**SAOUHSC_00774, HD domain-containing protein, Staphylococcus aureus**

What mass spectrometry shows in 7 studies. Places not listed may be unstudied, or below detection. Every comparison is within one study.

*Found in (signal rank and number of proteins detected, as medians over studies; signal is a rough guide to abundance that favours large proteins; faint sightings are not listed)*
cultured cells — rank 940 of 1500 (6 studies, 470 to 1000)

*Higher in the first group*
A549 cell infection environment vs TSB medium [ciprofloxacin-resistant Staphylococcus aureus (strain NCTC 8325 background)]: 2.2-fold (n=3)

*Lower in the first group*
ciprofloxacin-resistant vs ciprofloxacin-sensitive strain, both in TSB medium [ciprofloxacin-resistant Staphylococcus aureus (strain NCTC 8325 background) vs ciprofloxacin-sensitive Staphylococcus aureus (strain NCTC 8325 background)]: 1.7-fold (n=3)
monensin-resistant mutant 1 vs susceptible parent strain [Staphylococcus aureus USA300 JE2 strains grown in Mueller-Hinton broth]: 1.5-fold (n=2)
monensin-resistant mutant 2 vs susceptible parent strain [Staphylococcus aureus USA300 JE2 strains grown in Mueller-Hinton broth]: 1.4-fold (n=2)
monensin-resistant mutant 3 vs susceptible parent strain [Staphylococcus aureus USA300 JE2 strains grown in Mueller-Hinton broth]: 1.7-fold (n=2)